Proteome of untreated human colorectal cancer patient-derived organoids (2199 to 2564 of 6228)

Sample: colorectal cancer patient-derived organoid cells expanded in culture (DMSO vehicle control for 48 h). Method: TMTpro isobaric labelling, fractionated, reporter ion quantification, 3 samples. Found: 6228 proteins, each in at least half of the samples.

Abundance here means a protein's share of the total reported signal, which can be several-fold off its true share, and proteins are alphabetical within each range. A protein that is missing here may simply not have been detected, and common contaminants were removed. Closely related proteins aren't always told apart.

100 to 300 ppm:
ABCC1 – Multidrug resistance-associated protein 1 [P33527]
ABHD10 – Palmitoyl-protein thioesterase ABHD10, mitochondrial [Q9NUJ1]
ABHD12 – Lysophosphatidylserine lipase ABHD12 [Q8N2K0]
ACADS – Short-chain specific acyl-CoA dehydrogenase, mitochondrial [P16219]
ACSF3 – Malonate--CoA ligase ACSF3, mitochondrial [Q4G176]
ADI1 – Acireductone dioxygenase [Q9BV57]
ALCAM – CD166 antigen [Q13740]
ALDH5A1 – Succinate-semialdehyde dehydrogenase, mitochondrial [P51649]
ANXA7 – Annexin A7 [P20073]
ARF6 – ADP-ribosylation factor 6 [P62330]
ARHGEF10L – Rho guanine nucleotide exchange factor 10-like protein [Q9HCE6]
ARID3A – AT-rich interactive domain-containing protein 3A [Q99856]
ARL8B – ADP-ribosylation factor-like protein 8B [Q9NVJ2]
ARPC5L – Actin-related protein 2/3 complex subunit 5-like protein [Q9BPX5]
ASMTL – Probable bifunctional dTTP/UTP pyrophosphatase/methyltransferase protein [O95671]
ATAD3B – ATPase family AAA domain-containing protein 3B [Q5T9A4]
ATG16L1 – Autophagy-related protein 16-1 [Q676U5]
ATP2B1 – Plasma membrane calcium-transporting ATPase 1 [P20020]
ATP5F1D – ATP synthase F(1) complex subunit delta, mitochondrial [P30049]
ATP5MG – ATP synthase F(0) complex subunit g, mitochondrial [O75964]
ATP6V0A1 – V-type proton ATPase 116 kDa subunit a 1 [Q93050]
ATP6V1H – V-type proton ATPase subunit H [Q9UI12]
BAG1 – BAG family molecular chaperone regulator 1 [Q99933]
BDH1 – D-beta-hydroxybutyrate dehydrogenase, mitochondrial [Q02338]
C11orf54 – Ester hydrolase C11orf54 [Q9H0W9]
CADPS – Calcium-dependent secretion activator 1 [Q9ULU8]
CAMK2G – Calcium/calmodulin-dependent protein kinase type II subunit gamma [Q13555]
CAPN6 – Calpain-6 [Q9Y6Q1]
CAPZA2 – F-actin-capping protein subunit alpha-2 [P47755]
CCDC86 – Coiled-coil domain-containing protein 86 [Q9H6F5]
CDC23 – Cell division cycle protein 23 homolog [Q9UJX2]
CENPF – Centromere protein F [P49454]
CEP131 – Centrosomal protein of 131 kDa [Q9UPN4]
CHD1L – Chromodomain-helicase-DNA-binding protein 1-like [Q86WJ1]
CIRBP – Cold-inducible RNA-binding protein [Q14011]
CLYBL – Citramalyl-CoA lyase, mitochondrial [Q8N0X4]
COLGALT2 – Procollagen galactosyltransferase 2 [Q8IYK4]
CPOX – Oxygen-dependent coproporphyrinogen-III oxidase, mitochondrial [P36551]
CPSF3 – Cleavage and polyadenylation specificity factor subunit 3 [Q9UKF6]
CRK – Adapter molecule crk [P46108]
CTCF – Transcriptional repressor CTCF [P49711]
CYP20A1 – Cytochrome P450 20A1 [Q6UW02]
DDX20 – Probable ATP-dependent RNA helicase DDX20 [Q9UHI6]
DDX60 – Probable ATP-dependent RNA helicase DDX60 [Q8IY21]
DHODH – Dihydroorotate dehydrogenase (quinone), mitochondrial [Q02127]
DHX38 – Pre-mRNA-splicing factor ATP-dependent RNA helicase PRP16 [Q92620]
DIS3L2 – DIS3-like exonuclease 2 [Q8IYB7]
DMAP1 – DNA methyltransferase 1-associated protein 1 [Q9NPF5]
DNAJC11 – DnaJ homolog subfamily C member 11 [Q9NVH1]
ECI1 – Enoyl-CoA delta isomerase 1, mitochondrial [P42126]
EEFSEC – Selenocysteine-specific elongation factor [P57772]
EIF2B3 – Translation initiation factor eIF2B subunit gamma [Q9NR50]
ENOPH1 – Enolase-phosphatase E1 [Q9UHY7]
ENSEMBL:ENSBTAP00000024146 – (Bos taurus) similar to alpha-2-macroglobulin isoform 1
ERBIN – Erbin [Q96RT1]
ERCC5 – DNA excision repair protein ERCC-5 [P28715]
EXOSC5 – Exosome complex component RRP46 [Q9NQT4]
EXOSC9 – Exosome complex component RRP45 [Q06265]
FAF2 – FAS-associated factor 2 [Q96CS3]
FAM114A2 – Protein FAM114A2 [Q9NRY5]
FAM98B – Protein FAM98B [Q52LJ0]
FLAD1 – FAD synthase [Q8NFF5]
FNDC3A – Fibronectin type-III domain-containing protein 3A [Q9Y2H6]
FNTA – Protein farnesyltransferase/geranylgeranyltransferase type-1 subunit alpha [P49354]
FOXK1 – Forkhead box protein K1 [P85037]
FUCA1 – Tissue alpha-L-fucosidase [P04066]
GABARAPL2 – Gamma-aminobutyric acid receptor-associated protein-like 2 [P60520]
GADD45GIP1 – Large ribosomal subunit protein mL64 [Q8TAE8]
GALNT3 – Polypeptide N-acetylgalactosaminyltransferase 3 [Q14435]
GET3 – ATPase GET3 [O43681]
GET4 – Golgi to ER traffic protein 4 homolog [Q7L5D6]
GFUS – GDP-L-fucose synthase [Q13630]
GLUL – Glutamine synthetase [P15104]
GMFB – Glia maturation factor beta [P60983]
GNL1 – Guanine nucleotide-binding protein-like 1 [P36915]
GOLGA5 – Golgin subfamily A member 5 [Q8TBA6]
GORASP2 – Golgi reassembly-stacking protein 2 [Q9H8Y8]
GSTZ1 – Maleylacetoacetate isomerase [O43708]
GTF2A1 – Transcription initiation factor IIA subunit 1 [P52655]
GUK1 – Guanylate kinase [Q16774]
HECTD1 – E3 ubiquitin-protein ligase HECTD1 [Q9ULT8]
HELLS – Lymphoid-specific helicase [Q9NRZ9]
HERC4 – Probable E3 ubiquitin-protein ligase HERC4 [Q5GLZ8]
HIBADH – 3-hydroxyisobutyrate dehydrogenase, mitochondrial [P31937]
HSBP1 – Heat shock factor-binding protein 1 [O75506]
HTT – Huntingtin [P42858]
IDH3G – Isocitrate dehydrogenase [NAD] subunit gamma, mitochondrial [P51553]
INPP1 – Inositol polyphosphate 1-phosphatase [P49441]
INPP4B – Inositol polyphosphate 4-phosphatase type II [O15327]
INTS10 – Integrator complex subunit 10 [Q9NVR2]
IPO4 – Importin-4 [Q8TEX9]
ISCU – Iron-sulfur cluster assembly enzyme ISCU [Q9H1K1]
ISY1 – Pre-mRNA-splicing factor ISY1 homolog [Q9ULR0]
ITPK1 – Inositol-tetrakisphosphate 1-kinase [Q13572]
KIF11 – Kinesin-like protein KIF11 [P52732]
KIF13B – Kinesin-like protein KIF13B [Q9NQT8]
KIF3B – Kinesin-like protein KIF3B [O15066]
LACTB – Serine beta-lactamase-like protein LACTB, mitochondrial [P83111]
LAMTOR1 – Ragulator complex protein LAMTOR1 [Q6IAA8]
LAMTOR2 – Ragulator complex protein LAMTOR2 [Q9Y2Q5]
LCK – Tyrosine-protein kinase Lck [P06239]
LEMD3 – Inner nuclear membrane protein Man1 [Q9Y2U8]
LPP – Lipoma-preferred partner [Q93052]
LYN – Tyrosine-protein kinase Lyn [P07948]
MACROD1 – ADP-ribose glycohydrolase MACROD1 [Q9BQ69]
MAGED2 – Melanoma-associated antigen D2 [Q9UNF1]
MALSU1 – Mitochondrial assembly of ribosomal large subunit protein 1 [Q96EH3]
MAP2K7 – Dual specificity mitogen-activated protein kinase kinase 7 [O14733]
MARK2 – Serine/threonine-protein kinase MARK2 [Q7KZI7]
MAVS – Mitochondrial antiviral-signaling protein [Q7Z434]
MBNL1 – Muscleblind-like protein 1 [Q9NR56]
METTL13 – eEF1A lysine and N-terminal methyltransferase [Q8N6R0]
MIF – Macrophage migration inhibitory factor [P14174]
MLYCD – Malonyl-CoA decarboxylase, mitochondrial [O95822]
MMAB – Corrinoid adenosyltransferase MMAB [Q96EY8]
MORC2 – ATPase MORC2 [Q9Y6X9]
MRPL11 – Large ribosomal subunit protein uL11m [Q9Y3B7]
MRPL15 – Large ribosomal subunit protein uL15m [Q9P015]
MRPL20 – Large ribosomal subunit protein bL20m [Q9BYC9]
MRPL22 – Large ribosomal subunit protein uL22m [Q9NWU5]
MRPL40 – Large ribosomal subunit protein mL40 [Q9NQ50]
MRPL41 – Large ribosomal subunit protein mL41 [Q8IXM3]
MRPL58 – Large ribosomal subunit protein mL62 [Q14197]
MRPS25 – Small ribosomal subunit protein mS25 [P82663]
MRPS34 – Small ribosomal subunit protein mS34 [P82930]
MRPS7 – Small ribosomal subunit protein uS7m [Q9Y2R9]
MTIF2 – Translation initiation factor IF-2, mitochondrial [P46199]
MTR – Methionine synthase [Q99707]
MTX1 – Metaxin-1 [Q13505]
MYO9B – Unconventional myosin-IXb [Q13459]
NAPRT – Nicotinate phosphoribosyltransferase [Q6XQN6]
NBEAL2 – Neurobeachin-like protein 2 [Q6ZNJ1]
NCEH1 – Neutral cholesterol ester hydrolase 1 [Q6PIU2]
NDUFA13 – NADH dehydrogenase [ubiquinone] 1 alpha subcomplex subunit 13 [Q9P0J0]
NDUFS8 – NADH dehydrogenase [ubiquinone] iron-sulfur protein 8, mitochondrial [O00217]
NENF – Neudesin [Q9UMX5]
NIF3L1 – NIF3-like protein 1 [Q9GZT8]
NIPBL – Nipped-B-like protein [Q6KC79]
NIPSNAP2 – Protein NipSnap homolog 2 [O75323]
NMI – N-myc-interactor [Q13287]
NMT1 – Glycylpeptide N-tetradecanoyltransferase 1 [P30419]
NQO2 – Ribosyldihydronicotinamide dehydrogenase [quinone] [P16083]
NT5C – 5'(3')-deoxyribonucleotidase, cytosolic type [Q8TCD5]
NUB1 – NEDD8 ultimate buster 1 [Q9Y5A7]
NUCKS1 – Nuclear ubiquitous casein and cyclin-dependent kinase substrate 1 [Q9H1E3]
NUP50 – Nuclear pore complex protein Nup50 [Q9UKX7]
NUP85 – Nuclear pore complex protein Nup85 [Q9BW27]
OCIAD2 – OCIA domain-containing protein 2 [Q56VL3]
OCRL – Inositol polyphosphate 5-phosphatase OCRL [Q01968]
OPTN – Optineurin [Q96CV9]
OS9 – Protein OS-9 [Q13438]
OTUD6B – Deubiquitinase OTUD6B [Q8N6M0]
OXSR1 – Serine/threonine-protein kinase OSR1 [O95747]
PAIP1 – Polyadenylate-binding protein-interacting protein 1 [Q9H074]
PAK4 – Serine/threonine-protein kinase PAK 4 [O96013]
PARD3 – Partitioning defective 3 homolog [Q8TEW0]
PCID2 – PCI domain-containing protein 2 [Q5JVF3]
PDIA5 – Protein disulfide-isomerase A5 [Q14554]
PDZD8 – PDZ domain-containing protein 8 [Q8NEN9]
PIGT – GPI-anchor transamidase component PIGT [Q969N2]
PIP4K2C – Phosphatidylinositol 5-phosphate 4-kinase type-2 gamma [Q8TBX8]
POLD1 – DNA polymerase delta catalytic subunit [P28340]
POLR2J – DNA-directed RNA polymerase II subunit RPB11-a [P52435]
PPIL3 – Peptidyl-prolyl cis-trans isomerase-like 3 [Q9H2H8]
PRDX4 – Peroxiredoxin-4 [Q13162]
PRIM1 – DNA primase small subunit [P49642]
PSMD8 – 26S proteasome non-ATPase regulatory subunit 8 [P48556]
PTPA – Serine/threonine-protein phosphatase 2A activator [Q15257]
PYCR2 – Pyrroline-5-carboxylate reductase 2 [Q96C36]
QDPR – Dihydropteridine reductase [P09417]
QRSL1 – Glutamyl-tRNA(Gln) amidotransferase subunit A, mitochondrial [Q9H0R6]
QSOX2 – Sulfhydryl oxidase 2 [Q6ZRP7]
RBM27 – RNA-binding protein 27 [Q9P2N5]
RBM8A – RNA-binding protein 8A [Q9Y5S9]
RFC5 – Replication factor C subunit 5 [P40937]
RMDN1 – Regulator of microtubule dynamics protein 1 [Q96DB5]
RMND1 – Required for meiotic nuclear division protein 1 homolog [Q9NWS8]
RPL36A – Large ribosomal subunit protein eL42 [P83881]
RPS28 – Small ribosomal subunit protein eS28 [P62857]
RRP8 – Ribosomal RNA-processing protein 8 [O43159]
RSF1 – Remodeling and spacing factor 1 [Q96T23]
S100P – Protein S100-P [P25815]
SCCPDH – Saccharopine dehydrogenase-like oxidoreductase [Q8NBX0]
SEPHS1 – Selenide, water dikinase 1 [P49903]
SH3BGRL – Adapter SH3BGRL [O75368]
SHMT1 – Serine hydroxymethyltransferase, cytosolic [P34896]
SLC25A11 – Mitochondrial 2-oxoglutarate/malate carrier protein [Q02978]
SLC25A12 – Electrogenic aspartate/glutamate antiporter SLC25A12, mitochondrial [O75746]
SLC30A9 – Proton-coupled zinc antiporter SLC30A9, mitochondrial [Q6PML9]
SMARCAD1 – SWI/SNF-related matrix-associated actin-dependent regulator of chromatin subfamily A containing DEAD/H box 1 [Q9H4L7]
SMC5 – Structural maintenance of chromosomes protein 5 [Q8IY18]
SMPDL3B – Acid sphingomyelinase-like phosphodiesterase 3b [Q92485]
SNF8 – Vacuolar-sorting protein SNF8 [Q96H20]
SNRPE – Small nuclear ribonucleoprotein E [P62304]
SRCAP – Helicase SRCAP [Q6ZRS2]
SRRM1 – Serine/arginine repetitive matrix protein 1 [Q8IYB3]
STAM2 – Signal transducing adapter molecule 2 [O75886]
STK26 – Serine/threonine-protein kinase 26 [Q9P289]
STK38 – Serine/threonine-protein kinase 38 [Q15208]
STK38L – Serine/threonine-protein kinase 38-like [Q9Y2H1]
STRN – Striatin [O43815]
STUB1 – E3 ubiquitin-protein ligase CHIP [Q9UNE7]
SYNJ2BP – Synaptojanin-2-binding protein [P57105]
TAB1 – TGF-beta-activated kinase 1 and MAP3K7-binding protein 1 [Q15750]
TAP2 – Antigen peptide transporter 2 [Q03519]
TATDN1 – Deoxyribonuclease TATDN1 [Q6P1N9]
TBC1D5 – TBC1 domain family member 5 [Q92609]
TBC1D9B – TBC1 domain family member 9B [Q66K14]
TBK1 – Serine/threonine-protein kinase TBK1 [Q9UHD2]
TEX10 – Testis-expressed protein 10 [Q9NXF1]
TFIP11 – Tuftelin-interacting protein 11 [Q9UBB9]
TGOLN2 – Trans-Golgi network integral membrane protein 2 [O43493]
TLN2 – Talin-2 [Q9Y4G6]
TMEM214 – Transmembrane protein 214 [Q6NUQ4]
TMTC3 – Protein O-mannosyl-transferase TMTC3 [Q6ZXV5]
TNPO2 – Transportin-2 [O14787]
TP53I11 – Tumor protein p53-inducible protein 11 [O14683]
TRIM26 – Tripartite motif-containing protein 26 [Q12899]
TRMT1L – tRNA (guanine(27)-N(2))-dimethyltransferase [Q7Z2T5]
TSC22D1 – TSC22 domain family protein 1 [Q15714]
TUBB3 – Tubulin beta-3 chain [Q13509]
TUBB4B – Tubulin beta-4B chain [P68371]
TXN2 – Thioredoxin, mitochondrial [Q99757]
UBE2L3 – Ubiquitin-conjugating enzyme E2 L3 [P68036]
UBR2 – E3 ubiquitin-protein ligase UBR2 [Q8IWV8]
UBXN4 – UBX domain-containing protein 4 [Q92575]
UFD1 – Ubiquitin recognition factor in ER-associated degradation protein 1 [Q92890]
UROD – Uroporphyrinogen decarboxylase [P06132]
VIRMA – Protein virilizer homolog [Q69YN4]
VPS4A – Vacuolar protein sorting-associated protein 4A [Q9UN37]
WDFY1 – WD repeat and FYVE domain-containing protein 1 [Q8IWB7]
WDR70 – WD repeat-containing protein 70 [Q9NW82]
WRNIP1 – ATPase WRNIP1 [Q96S55]
XPC – DNA repair protein complementing XP-C cells [Q01831]
XRN1 – 5'-3' exoribonuclease 1 [Q8IZH2]
YARS2 – Tyrosine--tRNA ligase, mitochondrial [Q9Y2Z4]
YTHDF3 – YTH domain-containing family protein 3 [Q7Z739]
ZMYND8 – MYND-type zinc finger-containing chromatin reader ZMYND8 [Q9ULU4]
ZYX – Zyxin [Q15942]

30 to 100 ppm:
ABCB10 – ATP-binding cassette sub-family B member 10, mitochondrial [Q9NRK6]
ABI1 – Abl interactor 1 [Q8IZP0]
AIP – AH receptor-interacting protein [O00170]
AP2S1 – AP-2 complex subunit sigma [P53680]
ARIH1 – E3 ubiquitin-protein ligase ARIH1 [Q9Y4X5]
ATP6V1D – V-type proton ATPase subunit D [Q9Y5K8]
ATR – Serine/threonine-protein kinase ATR [Q13535]
B3GNT3 – N-acetyllactosaminide beta-1,3-N-acetylglucosaminyltransferase 3 [Q9Y2A9]
BAIAP2L1 – BAR/IMD domain-containing adapter protein 2-like 1 [Q9UHR4]
BAX – Apoptosis regulator BAX [Q07812]
BCKDHA – 2-oxoisovalerate dehydrogenase subunit alpha, mitochondrial [P12694]
BOD1L1 – Biorientation of chromosomes in cell division protein 1-like 1 [Q8NFC6]
BUB3 – Mitotic checkpoint protein BUB3 [O43684]
CD9 – CD9 antigen [P21926]
CDC27 – Cell division cycle protein 27 homolog [P30260]
CHCHD6 – MICOS complex subunit MIC25 [Q9BRQ6]
CHEK2 – Serine/threonine-protein kinase Chk2 [O96017]
CHMP4A – Charged multivesicular body protein 4a [Q9BY43]
CLASP1 – CLIP-associating protein 1 [Q7Z460]
COX7C – Cytochrome c oxidase subunit 7C, mitochondrial [P15954]
CPSF6 – Cleavage and polyadenylation specificity factor subunit 6 [Q16630]
CTSC – Dipeptidyl peptidase 1 [P53634]
CWC15 – Spliceosome-associated protein CWC15 homolog [Q9P013]
CWC27 – Spliceosome-associated protein CWC27 homolog [Q6UX04]
CWF19L1 – CWF19-like protein 1 [Q69YN2]
D2HGDH – D-2-hydroxyglutarate dehydrogenase, mitochondrial [Q8N465]
DAZAP1 – DAZ-associated protein 1 [Q96EP5]
DOHH – Deoxyhypusine hydroxylase [Q9BU89]
DUT – Deoxyuridine 5'-triphosphate nucleotidohydrolase, mitochondrial [P33316]
EIF2B4 – Translation initiation factor eIF2B subunit delta [Q9UI10]
EIF2B5 – Translation initiation factor eIF2B subunit epsilon [Q13144]
EIF4A2 – Eukaryotic initiation factor 4A-II [Q14240]
EPHB2 – Ephrin type-B receptor 2 [P29323]
ERH – Enhancer of rudimentary homolog [P84090]
FANCD2 – Fanconi anemia group D2 protein [Q9BXW9]
FOXRED1 – FAD-dependent oxidoreductase domain-containing protein 1 [Q96CU9]
FYCO1 – FYVE and coiled-coil domain-containing protein 1 [Q9BQS8]
GGA2 – ADP-ribosylation factor-binding protein GGA2 [Q9UJY4]
GIPC1 – PDZ domain-containing protein GIPC1 [O14908]
GLCE – D-glucuronyl C5-epimerase [O94923]
GLDC – Glycine dehydrogenase (decarboxylating), mitochondrial [P23378]
GOLM1 – Golgi membrane protein 1 [Q8NBJ4]
GOLM2 – Protein GOLM2 [Q6P4E1]
GTF2E2 – Transcription initiation factor IIE subunit beta [P29084]
H2AC20 – Histone H2A type 2-C [Q16777]
HAT1 – Histone acetyltransferase type B catalytic subunit [O14929]
HLA-A – HLA class I histocompatibility antigen, A alpha chain [P04439]
HMGB3 – High mobility group protein B3 [O15347]
HOOK3 – Protein Hook homolog 3 [Q86VS8]
IBA57 – Iron-sulfur cluster assembly factor IBA57, mitochondrial [Q5T440]
IL18 – Interleukin-18 [Q14116]
ILKAP – Integrin-linked kinase-associated serine/threonine phosphatase 2C [Q9H0C8]
IMPA1 – Inositol monophosphatase 1 [P29218]
IPO11 – Importin-11 [Q9UI26]
MAK16 – Protein MAK16 homolog [Q9BXY0]
MAPK13 – Mitogen-activated protein kinase 13 [O15264]
MAPKAPK3 – MAP kinase-activated protein kinase 3 [Q16644]
METAP1 – Methionine aminopeptidase 1 [P53582]
MGMT – Methylated-DNA--protein-cysteine methyltransferase [P16455]
MOV10 – Helicase MOV-10 [Q9HCE1]
MPC2 – Mitochondrial pyruvate carrier 2 [O95563]
MRPS23 – Small ribosomal subunit protein mS23 [Q9Y3D9]
MTHFR – Methylenetetrahydrofolate reductase (NADPH) [P42898]
MYEF2 – Myelin expression factor 2 [Q9P2K5]
MYG1 – MYG1 exonuclease [Q9HB07]
MYO15B – Unconventional myosin-XVB [Q96JP2]
NAA16 – N-alpha-acetyltransferase 16, NatA auxiliary subunit [Q6N069]
NCOA5 – Nuclear receptor coactivator 5 [Q9HCD5]
NDUFA3 – NADH dehydrogenase [ubiquinone] 1 alpha subcomplex subunit 3 [O95167]
NDUFB9 – NADH dehydrogenase [ubiquinone] 1 beta subcomplex subunit 9 [Q9Y6M9]
NELFA – Negative elongation factor A [Q9H3P2]
NF1 – Neurofibromin [P21359]
NOL9 – Polynucleotide 5'-hydroxyl-kinase NOL9 [Q5SY16]
NOP16 – Nucleolar protein 16 [Q9Y3C1]
NUMB – Protein numb homolog [P49757]
OCLN – Occludin [Q16625]
OXR1 – Oxidation resistance protein 1 [Q8N573]
PAK1IP1 – p21-activated protein kinase-interacting protein 1 [Q9NWT1]
PAM16 – Mitochondrial import inner membrane translocase subunit TIM16 [Q9Y3D7]
PARP14 – Protein mono-ADP-ribosyltransferase PARP14 [Q460N5]
PHIP – PH-interacting protein [Q8WWQ0]
PIH1D1 – PIH1 domain-containing protein 1 [Q9NWS0]
POGZ – Pogo transposable element with ZNF domain [Q7Z3K3]
PPIG – Peptidyl-prolyl cis-trans isomerase G [Q13427]
PPM1A – Protein phosphatase 1A [P35813]
PPME1 – Protein phosphatase methylesterase 1 [Q9Y570]
PPP2R1B – Serine/threonine-protein phosphatase 2A 65 kDa regulatory subunit A beta isoform [P30154]
PTPRF – Receptor-type tyrosine-protein phosphatase F [P10586]
PYM1 – Partner of Y14 and mago [Q9BRP8]
RAB21 – Ras-related protein Rab-21 [Q9UL25]
RAE1 – mRNA export factor RAE1 [P78406]
RAP1B – Ras-related protein Rap-1b [P61224]
RBIS – Ribosomal biogenesis factor [Q8N0T1]
RETSAT – All-trans-retinol 13,14-reductase [Q6NUM9]
RMDN3 – Regulator of microtubule dynamics protein 3 [Q96TC7]
ROCK1 – Rho-associated protein kinase 1 [Q13464]
RSBN1L – Lysine-specific demethylase RSBN1L [Q6PCB5]
RTKN – Rhotekin [Q9BST9]
SAR1B – Small COPII coat GTPase SAR1B [Q9Y6B6]
SEH1L – Nucleoporin SEH1 [Q96EE3]
SEL1L – Protein sel-1 homolog 1 [Q9UBV2]
SLC27A4 – Long-chain fatty acid transport protein 4 [Q6P1M0]
SPTLC2 – Serine palmitoyltransferase 2 [O15270]
SRP14 – Signal recognition particle 14 kDa protein [P37108]
SRSF6 – Serine/arginine-rich splicing factor 6 [Q13247]
STAT3 – Signal transducer and activator of transcription 3 [P40763]
STAU2 – Double-stranded RNA-binding protein Staufen homolog 2 [Q9NUL3]
STX7 – Syntaxin-7 [O15400]
TARBP1 – tRNA (guanosine(18)-2'-O)-methyltransferase TARBP1 [Q13395]
TBL1XR1 – F-box-like/WD repeat-containing protein TBL1XR1 [Q9BZK7]
THADA – tRNA (32-2'-O)-methyltransferase regulator THADA [Q6YHU6]
TIMM10 – Mitochondrial import inner membrane translocase subunit Tim10 [P62072]
TMEM68 – DGAT1/2-independent enzyme synthesizing storage lipids [Q96MH6]
TRIM2 – Tripartite motif-containing protein 2 [Q9C040]
UBL4A – Ubiquitin-like protein 4A [P11441]
UBXN7 – UBX domain-containing protein 7 [O94888]
UFC1 – Ubiquitin-fold modifier-conjugating enzyme 1 [Q9Y3C8]
UHRF1 – E3 ubiquitin-protein ligase UHRF1 [Q96T88]
VPS51 – Vacuolar protein sorting-associated protein 51 homolog [Q9UID3]
VWA2 – von Willebrand factor A domain-containing protein 2 [Q5GFL6]
WARS2 – Tryptophan--tRNA ligase, mitochondrial [Q9UGM6]
WBP4 – WW domain-binding protein 4 [O75554]
WDR6 – tRNA (34-2'-O)-methyltransferase regulator WDR6 [Q9NNW5]
YAP1 – Transcriptional coactivator YAP1 [P46937]
ZC3HAV1 – Zinc finger CCCH-type antiviral protein 1 [Q7Z2W4]
ZC3HC1 – Zinc finger C3HC-type protein 1 [Q86WB0]
ZCCHC8 – Zinc finger CCHC domain-containing protein 8 [Q6NZY4]